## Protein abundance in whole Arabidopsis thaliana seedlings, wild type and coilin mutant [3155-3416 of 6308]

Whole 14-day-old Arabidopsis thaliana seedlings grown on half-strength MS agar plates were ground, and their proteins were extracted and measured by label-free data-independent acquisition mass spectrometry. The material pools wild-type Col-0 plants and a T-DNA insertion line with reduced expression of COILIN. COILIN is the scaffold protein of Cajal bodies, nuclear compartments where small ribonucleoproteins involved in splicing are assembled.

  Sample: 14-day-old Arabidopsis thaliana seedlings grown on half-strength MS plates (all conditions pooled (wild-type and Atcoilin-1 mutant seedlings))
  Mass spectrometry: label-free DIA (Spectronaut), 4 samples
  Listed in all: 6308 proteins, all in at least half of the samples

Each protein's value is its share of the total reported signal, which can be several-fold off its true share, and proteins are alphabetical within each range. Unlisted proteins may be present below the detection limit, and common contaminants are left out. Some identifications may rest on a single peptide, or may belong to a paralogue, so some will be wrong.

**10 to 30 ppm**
  Peroxisomal OPC-8:0-CoA ligase 1 (4CLL5) [Q84P21]
  ADP,ATP carrier protein 2, chloroplastic (AATP2) [P92935]
  Calcium-transporting ATPase 4, plasma membrane-type (ACA4) [O22218]
  Mitochondrial adenine nucleotide transporter ADNT1 (ADNT1) [O04619]
  Arogenate dehydratase/prephenate dehydratase 1, chloroplastic (ADT1) [Q9SA96]
  Alpha-galactosidase 2 (AGAL2) [Q8RX86]
  ADP-ribosylation factor GTPase-activating protein AGD5 (AGD5) [Q9FL69]
  Probable ADP-ribosylation factor GTPase-activating protein AGD6 (AGD6) [Q9M354]
  ATPase 3, plasma membrane-type (AHA3) [P20431]
  Histidine-containing phosphotransfer protein 3 (AHP3) [Q9SAZ5]
  AIG2-like protein C (AIG2LC) [A2RVS4]
  Aspartokinase 1, chloroplastic (AK1) [Q9LYU8]
  Aldehyde dehydrogenase family 3 member H1 (ALDH3H1) [Q70DU8]
  THO complex subunit 4D (ALY4) [Q6NQ72]
  AP-2 complex subunit sigma (AP17) [Q84WL9]
  Actin-related protein 7 (ARP7) [Q8L4Y5]
  (thale cress) hypothetical protein (At1g03030) [AT1G03030]
  TPR3 (At1g04190) [AT1G04190]
  1-aminocyclopropane-1-carboxylate oxidase homolog 6 (At1g04350) [P93824]
  AT1G06460.1
  Uncharacterized protein At1g07990 (At1g07990) [AT1G07990]
  Glucan endo-1,3-beta-glucosidase 1 (At1g11820) [O65399]
  AT1G17210.1
  Uncharacterized protein (At1g18060) [AT1G18060]
  AT1G19740.1
  RNA polymerase II degradation factor-like protein (DUF1296) (At1g29350) [AT1G29350]
  AT1G34220.2
  Probable eukaryotic translation initiation factor 5-1 (At1g36730) [Q9C8F1]
  Endoplasmic reticulum transmembrane protein (At1g48440) [AT1G48440]
  Lectin-like protein At1g53070 (At1g53070) [Q9LNN2]
  Glutamine-dependent NAD(+) synthetase (At1g55090) [Q9C723]
  FAD/NAD(P)-binding oxidoreductase family protein (At1g56000) [AT1G56000]
  Phosphoglycerate mutase-like protein 2 (At1g58280) [F4IBB2]
  Putative WEB family protein At1g65010, chloroplastic (At1g65010) [F4I8B9]
  Glucan endo-1,3-beta-glucosidase 2 (At1g66250) [Q9C7U5]
  Inhibitor I9 domain-containing protein (At1g71950) [AT1G71950]
  P-loop containing nucleoside triphosphate hydrolases superfamily protein (At1g73170) [AT1G73170]
  Alpha/beta-Hydrolases superfamily protein (At1g74640) [AT1G74640]
  At1g75700 (At1g75510) [AT1G75510]
  Acetyltransferase At1g77540 (At1g77540) [Q9CAQ2]
  Peroxynitrite isomerase Rv2717c (At1g79260) [O64527]
  Trafficking protein particle complex subunit 2 (At1g80500) [AT1G80500]
  Glucan endo-1,3-beta-glucosidase 3 (At2g01630) [Q9ZU91]
  Zinc finger CCCH domain-containing protein 21 (At2g20280) [Q9SK74]
  H/ACA ribonucleoprotein complex subunit 3-like protein (At2g20490) [Q93XX8]
  At2g21860/F7D8.18 (At2g21860) [AT2G21860]
  Probable inactive receptor kinase At2g26730 (At2g26730) [O48788]
  Histone H1.2 (At2g30620) [P26569]
  At2g32650 (At2g32650) [AT2G32650]
  (thale cress) hypothetical protein (At2g36835) [AT2G36835]
  Phosphoenolpyruvate carboxylase family protein (At2g43180) [AT2G43180]
  NADH dehydrogenase [ubiquinone] 1 alpha subcomplex assembly factor 3 (At2g44525) [AT2G44525]
  Uclacyanin-2 (At2g44790) [O80517]
  At2g45180 (At2g45180) [AT2G45180]
  AT2G47960.1
  Stress-induced protein KIN2-like (At3g02480) [AT3G02480]
  Probable inactive receptor kinase At3g02880 (At3g02880) [Q9M8T0]
  (thale cress) hypothetical protein (At3g03270) [AT3G03270]
  (thale cress) hypothetical protein (At3g04710) [AT3G04710]
  Pentatricopeptide repeat-containing protein At3g04760, chloroplastic (At3g04760) [Q9SR00]
  AT3G05090.1
  GDSL esterase/lipase At3g05180 (At3g05180) [Q9MAA1]
  AT3G07750.1
  AT3g08780/F17O14_25 (At3g08780) [AT3G08780]
  Nuclear transport factor 2 (NTF2) family protein (At3g09250) [AT3G09250]
  Uncharacterized protein At3g11560 (At3g11560) [AT3G11560]
  ARM repeat superfamily protein (At3g15180) [AT3G15180]
  (thale cress) hypothetical protein (At3g15290) [AT3G15290]
  AT3g17900/MEB5_12 (At3g17900) [AT3G17900]
  NADH dehydrogenase [ubiquinone] 1 beta subcomplex subunit 10-B (At3g18410) [Q94C12]
  (thale cress) hypothetical protein (At3g18790) [AT3G18790]
  Aminopeptidase (DUF3754) (At3g19340) [AT3G19340]
  (thale cress) hypothetical protein (At3g20680) [AT3G20680]
  Alpha-galactosidase (At3g26380) [AT3G26380]
  AT3G28290.1
  Enoyl-[acyl-carrier-protein] reductase, mitochondrial (At3g45770) [Q8LCU7]
  Phosphoglycerate mutase-like protein 4 (At3g50520) [Q9SCS3]
  Clathrin light chain 3 (At3g51890) [F4J5M9]
  Dentin sialophosphoprotein-like protein (At3g54760) [AT3G54760]
  Pectin lyase-like superfamily protein (At3g57790) [AT3G57790]
  Adaptin ear-binding coat-associated protein 1 NECAP-1 (At3g58600) [AT3G58600]
  Phosphoglycerate mutase family protein (At3g60450) [AT3G60450]
  Probable pre-mRNA-splicing factor ATP-dependent RNA helicase DEAH2 (At3g62310) [Q9LZQ9]
  AT4G02120.1
  Glutaredoxin-like protein (At4g08280) [AT4G08280]
  Uncharacterized protein AT4g09520 (At4g09520) [AT4G09520]
  AT4G10060.1
  AT4G12290.1
  Dynein light chain (At4g15930) [AT4G15930]
  Putative MO25-like protein At4g17270 (At4g17270) [Q9M0M4]
  AT4G22720.1
  (thale cress) hypothetical protein (At4g24130) [AT4G24130]
  HnRNP-like protein (At4g26650) [AT4G26650]
  Xaa-Pro dipeptidase (At4g29490) [AT4G29490]
  Probable diphthine methyl ester synthase (At4g31790) [O81769]
  acylphosphatase (At5g03370) [AT5G03370]
  FAD synthase (At5g03430) [AT5G03430]
  non-specific serine/threonine protein kinase (At5g08160) [AT5G08160]
  Octicosapeptide/Phox/Bem1p family protein (At5g09620) [AT5G09620]
  At5g10460 (At5g10460) [AT5G10460]
  RNA-binding KH domain-containing protein (At5g15270) [AT5G15270]
  glucan endo-1,3-beta-D-glucosidase (At5g15870) [AT5G15870]
  WEB family protein At5g16730, chloroplastic (At5g16730) [Q9LFE4]
  Uncharacterized protein At5g18230 (At5g18230) [AT5G18230]
  AT5G19290.1
  Translation initiation factor eIF2B subunit gamma (At5g19485) [AT5G19485]
  Protein phosphatase 1 regulatory inhibitor subunit PPP1R7 homolog (At5g19680) [Q84WJ9]
  AT5G23760.1
  MD-2-related lipid-recognition domain-containing protein (At5g23840) [AT5G23840]
  At5g24260 (At5g24260) [AT5G24260]
  Germin-like protein subfamily 1 member 11 (At5g38940) [Q9FMA8]
  Crooked neck protein, putative / cell cycle protein (At5g41770) [AT5G41770]
  HotDog ACOT-type domain-containing protein (At5g48370) [AT5G48370]
  Pyridine nucleotide-disulfide oxidoreductase domain-containing protein 2 (At5g49555) [AT5G49555]
  Ubiquitin activating enzyme (At5g50680) [AT5G50680]
  DUF7725 domain-containing protein (At5g53620) [AT5G53620]
  PDZ domain-containing protein (At5g57950) [AT5G57950]
  AT5G57960.1
  (thale cress) hypothetical protein (At5g61220) [AT5G61220]
  Stress up-regulated Nod 19 protein (At5g61820) [AT5G61820]
  Signal recognition particle subunit SRP68 (At5g61970) [AT5G61970]
  Pyruvate kinase (At5g63680) [AT5G63680]
  GTPase ERA-like, chloroplastic (At5g66470) [Q8VZ74]
  Uncharacterized protein At5g67290 (At5g67290) [AT5G67290]
  Beta-amylase 1, chloroplastic (BAM1) [Q9LIR6]
  Beta-galactosidase 10 (BGAL10) [Q9FN08]
  Biotin synthase, mitochondrial (BIO2) [P54967]
  GTP-binding protein BRASSINAZOLE INSENSITIVE PALE GREEN 2, chloroplastic (BPG2) [Q8W4I6]
  Probable beta-D-xylosidase 5 (BXL5) [Q9LJN4]
  SNF1-related protein kinase regulatory subunit gamma-1-like (CBSCBS2) [Q9CAR3]
  T-complex protein 1 subunit zeta 2 (CCT6B) [Q8L7N0]
  Probable pectin methylesterase CGR2 (CGR2) [Q9M2Y6]
  chloroplast@44459@44618
  CLIP-associated protein (CLASP) [Q8RWY6]
  Chaperone protein ClpB4, mitochondrial (CLPB4) [Q8VYJ7]
  Cleavage and polyadenylation specificity factor subunit 3-I (CPSF73-I) [Q9C952]
  Pentatricopeptide repeat-containing protein At5g42310, chloroplastic (CRP1) [Q8L844]
  Calreticulin-3 (CRT3) [O04153]
  Protein CROWDED NUCLEI 4 (CRWN4) [Q9FLH0]
  Amine oxidase [copper-containing] zeta, peroxisomal (CuAOzeta) [Q8L866]
  Cullin-1 (CUL1) [Q94AH6]
  Peptidyl-prolyl cis-trans isomerase CYP22 (CYP22) [Q9ZVJ4]
  Cytochrome b5 isoform B (CYTB5-B) [O48845]
  D-2-hydroxyglutarate dehydrogenase, mitochondrial (D2HGDH) [O23240]
  Developmentally-regulated G-protein 1 (DRG1) [Q9LQK0]
  Phragmoplastin DRP1E (DRP1E) [Q9FNX5]
  Dynamin-related protein 3A (DRP3A) [Q8S944]
  Eukaryotic translation initiation factor isoform 4G-2 (EIF(ISO)4G2) [O82233]
  ER membrane protein complex subunit 8/9 homolog (EMB2731) [Q9FG71]
  Oxaloacetate tautomerase FAHD1, mitochondrial (FAHD1) [Q93ZE5]
  Oleoyl-acyl carrier protein thioesterase 2, chloroplastic (FATA2) [Q9SV64]
  Protein FATTY ACID EXPORT 3, chloroplastic (FAX3) [Q9ZVH7]
  Receptor-like protein kinase FERONIA (FER) [Q9SCZ4]
  Bifunctional riboflavin kinase/FMN phosphatase (FHY) [Q84MD8]
  rRNA 2'-O-methyltransferase fibrillarin 2 (FIB2) [Q94AH9]
  Peptidyl-prolyl cis-trans isomerase FKBP17-2, chloroplastic (FKBP17-2) [Q9LDY5]
  Fructokinase-like 2, chloroplastic (FLN2) [F4I0K2]
  Flavonol synthase/flavanone 3-hydroxylase (FLS1) [Q96330]
  Dihydroneopterin aldolase 2 (FOLB2) [Q9FM54]
  Alpha-L-fucosidase 1 (FUC1) [Q8GW72]
  Glucose-6-phosphate 1-dehydrogenase 2, chloroplastic (G6PD2) [Q9FY99]
  Galacturonokinase (GALAK) [Q8VYG2]
  ATPase GET3D, chloroplastic (GET3D) [Q6DYE4]
  Glycolate oxidase 3 (GLO5) [O49506]
  Glutamyl-tRNA reductase-binding protein, chloroplastic (GLUTRBP) [Q9LU39]
  Glutaredoxin-C5, chloroplastic (GRXC5) [Q8GWS0]
  Thioredoxin-like protein HCF164, chloroplastic (HCF164) [O23166]
  Histone deacetylase HDT4 (HDT4) [Q9M4T3]
  Heat shock 70 kDa protein 15 (HSP70-15) [F4HQD4]
  Heat shock protein 90-1 (HSP90-1) [P27323]
  Probable acyl-CoA dehydrogenase IBR3 (IBR3) [Q8RWZ3]
  Peroxisomal isocitrate dehydrogenase [NADP] (ICDH) [Q9SLK0]
  Protein IQ-DOMAIN 32 (IQD32) [Q9FXI5]
  Isoamylase 1, chloroplastic (ISA1) [O04196]
  Isoamylase 2, chloroplastic (ISA2) [Q8L735]
  Iron-sulfur assembly protein IscA, chloroplastic (ISCA) [Q9XIK3]
  Transcriptional elongation regulator MINIYO (IYO) [Q8GYU3]
  Jacalin-related lectin 11 (JAL11) [Q5XF82]
  SNF1-related protein kinase catalytic subunit alpha KIN10 (KIN10) [Q38997]
  La-related protein 1A (LARP1A) [Q940X9]
  Alpha-aminoadipic semialdehyde synthase (LKR/SDH) [Q9SMZ4]
  Protein LHCP TRANSLOCATION DEFECT (LTD) [Q8VY88]
  GDSL esterase/lipase LTL1 (LTL1) [Q9M8Y5]
  WD repeat-containing protein LWD1 (LWD1) [Q9LPV9]
  Methionine aminopeptidase 2A (MAP2A) [Q9FV49]
  N6-mAMP deaminase (MAPDA) [Q8LPL7]
  Adrenodoxin-like protein 1, mitochondrial (MFDX1) [Q9M0V0]
  Folate synthesis bifunctional protein, mitochondrial (MitHPPK/DHPS) [Q9SZV3]
  Mitogen-activated protein kinase 15 (MPK15) [Q9C9U4]
  Eukaryotic translation initiation factor NCBP (NCBP) [Q9FK59]
  NADH-ubiquinone oxidoreductase chain 1 (ND1) [P92558]
  DNA-directed RNA polymerase II subunit 2 (NRPB2) [P38420]
  GCN5-related N-acetyltransferase 2, chloroplastic (NSI) [Q7X9V3]
  Nudix hydrolase 15, mitochondrial (NUDT15) [Q8GYB1]
  Outer envelope pore protein 24B, chloroplastic (OEP24B) [Q8H0Y1]
  Outer envelope protein 80, chloroplastic (OEP80) [Q9C5J8]
  Proteasome subunit alpha type-7-B (PAD2) [O24616]
  Protein PIGMENT DEFECTIVE 338, chloroplastic (PDE338) [Q9M9H4]
  Peroxisomal membrane protein PEX14 (PEX14) [Q9FXT6]
  ATP-dependent 6-phosphofructokinase 4, chloroplastic (PFK4) [Q9FKG3]
  Prohibitin-6, mitochondrial (PHB6) [Q9SIL6]
  Patatin-like protein 1 (PLP1) [O23179]
  Pyridoxal reductase, chloroplastic (PLR1) [Q56Y42]
  Protein arginine N-methyltransferase 1.1 (PRMT11) [Q9SU94]
  Probable histone-arginine methyltransferase 1.3 (PRMT13) [Q84W92]
  Probable histone-arginine methyltransferase 1.4 (PRMT14) [A3KPF2]
  Pinoresinol reductase 2 (PRR2) [Q9SVP6]
  Ribose-phosphate pyrophosphokinase 3, chloroplastic (PRS3) [Q93Z66]
  Plant UBX domain-containing protein 7 (PUX7) [Q94JZ8]
  Ras-related protein RABD2a (RABD2A) [P28188]
  DNA repair RAD52-like protein 1, mitochondrial (RAD52-1) [Q9FVV7]
  Small ribosomal subunit protein mS86 (RBG6) [Q9FZ84]
  Polyadenylate-binding protein RBP47B (RBP47B) [Q0WW84]
  Polyadenylate-binding protein RBP47B' (RBP47B') [Q8VXZ9]
  DEAD-box ATP-dependent RNA helicase 22 (RH22) [Q944S1]
  DEAD-box ATP-dependent RNA helicase 53, mitochondrial (RH53) [Q9LUW5]
  DEAD-box ATP-dependent RNA helicase 8 (RH8) [Q8RXK6]
  Protein ROOT HAIR DEFECTIVE 3 (RHD3) [P93042]
  Large ribosomal subunit protein P1z (RPP1B) [O23095]
  Serine/arginine-rich splicing factor RS2Z32 (RS2Z32) [Q9FYB7]
  S-adenosylmethionine carrier 1, chloroplastic/mitochondrial (SAMC1) [Q94AG6]
  Succinate dehydrogenase subunit 6, mitochondrial (SDH6) [Q941A6]
  Protein transport protein SEC23 A (SEC23A) [Q84WV4]
  Protein transport protein SEC23 E (SEC23E) [Q9LUG1]
  Exocyst complex component SEC8 (SEC8) [Q93YU5]
  Protein SGT1 homolog A (SGT1A) [Q9SUR9]
  SH3 domain-containing protein 2 (SH3P2) [Q8VWF1]
  24-methylenesterol C-methyltransferase 2 (SMT2) [Q39227]
  Sorting nexin 1 (SNX1) [Q9FG38]
  Cytosolic sulfotransferase 8 (SOT8) [Q9FX56]
  Solanesyl diphosphate synthase 3, chloroplastic/mitochondrial (SPS3) [Q5HZ00]
  Serine/threonine-protein kinase SRK2G (SRK2G) [P43292]
  Protein STRICTOSIDINE SYNTHASE-LIKE 4 (SSL4) [Q9SD07]
  Serine/threonine-protein kinase STN7, chloroplastic (STN7) [Q9S713]
  Rhodanese-like domain-containing protein 11, chloroplastic (STR11) [Q0WWT7]
  Syntaxin-121 (SYP121) [Q9ZSD4]
  Syntaxin-51 (SYP51) [Q9SA23]
  Bifunctional TENA-E protein (TENA_E) [Q9ASY9]
  Protein TIC 100 (TIC100) [Q8LPR8]
  Mitochondrial import inner membrane translocase subunit TIM13 (TIM13) [Q9XH48]
  Transmembrane 9 superfamily member 12 (TMN12) [F4JRE0]
  Transmembrane 9 superfamily member 2 (TMN2) [Q940S0]
  Topless-related protein 2 (TPR2) [Q9LRZ0]
  Probable alpha,alpha-trehalose-phosphate synthase [UDP-forming] 8 (TPS8) [Q0WUI9]
  Trafficking protein particle complex II-specific subunit 130 homolog (TRS130) [F4K0C4]
  Protein TRANSPARENT TESTA GLABRA 1 (TTG1) [Q9XGN1]
  Splicing factor U2af small subunit B (U2AF35B) [Q9FMY5]
  Ureidoglycolate hydrolase (UAH) [Q8VXY9]
  Ubiquitin-conjugating enzyme E2 27 (UBC27) [Q9FI61]
  SUMO-conjugating enzyme UBC9 (UBC9/UBC8/UBC10) [P35132]
  Ubiquitin-like protein 5 (UBL5) [Q9FGZ9]
  UDP-glycosyltransferase 72B3 (UGT72B3) [Q9LNI1]
  UDP-glycosyltransferase 76C5 (UGT76C5) [Q9FI97]
  UDP-glycosyltransferase 92A1 (UGT92A1) [Q9LXV0]
  UDP-glucuronic acid decarboxylase 4 (UXS4) [Q8S8T4]
  Voltage-dependent chloride channel 2, chloroplastic (VCCN2) [O80832]
  Protein VACUOLELESS1 (VCL1) [Q93VQ0]
  Vacuolar protein-sorting-associated protein 11 homolog (VPS11) [Q9SJ40]
  Vacuolar protein sorting-associated protein 35A (VPS35A) [Q7X659]
  Vacuolar-sorting receptor 1 (VSR1) [P93026]
  Vesicle transport v-SNARE 11 (VTI11) [Q9SEL6]
  Cysteine protease XCP2 (XCP2) [Q9LM66]